**PF3D7_1105500 – Centrin-4 in Plasmodium falciparum**

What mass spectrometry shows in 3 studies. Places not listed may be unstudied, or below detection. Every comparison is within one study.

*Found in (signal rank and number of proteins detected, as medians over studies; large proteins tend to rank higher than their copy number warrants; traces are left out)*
- gametocytes; #1900 of 4300 (1 study)
- cultured cells; #2200 of 3700 (1 study)
- asexual blood stage (Plasmodium falciparum with Homo sapiens); #3100 of 5900 (1 study)

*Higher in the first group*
- GID2 knockout vs wild type, in Plasmodium falciparum parasites in cultured human red blood cells, whole cell lysate: 1.5× (n=5)

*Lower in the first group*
- DPL deletion vs wild type, day 9, in Plasmodium falciparum IGP2 gametocytes in cultured human red blood cells: 1.7× (n=4)
- DPL deletion vs wild type, day 12, in Plasmodium falciparum IGP2 gametocytes in cultured human red blood cells: 1.8× (n=4)